Title: F1STC5 (Ig-like domain-containing protein), Sus scrofa

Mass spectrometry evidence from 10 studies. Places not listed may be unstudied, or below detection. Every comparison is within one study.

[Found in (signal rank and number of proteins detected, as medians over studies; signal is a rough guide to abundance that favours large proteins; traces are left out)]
- cerebrospinal fluid: no. 17 of 740 (1 study)
- lung: no. 74 of 6100 (1 study)
- heart left ventricle: no. 250 of 3500 (1 study)
- ileal contents: no. 160 of 270 (1 study)
- kidney: no. 1300 of 3300 (1 study)
- caudate nucleus: no. 2000 of 5100 (1 study)
- anterior pituitary cells: no. 2400 of 6400 (1 study)
- cerebral cortex: no. 2100 of 4600 (1 study)

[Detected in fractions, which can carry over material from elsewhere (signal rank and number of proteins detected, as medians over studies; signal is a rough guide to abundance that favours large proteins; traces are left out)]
- blood plasma, depleted of abundant proteins: no. 10 of 620 (2 studies, 7 to 13)
- blood serum, depleted of abundant proteins: no. 31 of 390 (1 study)
- gastric parietal cells, tubulovesicles: no. 280 of 2400 (1 study)
- gastric parietal cells, stimulation-associated vesicles: no. 300 of 2400 (1 study)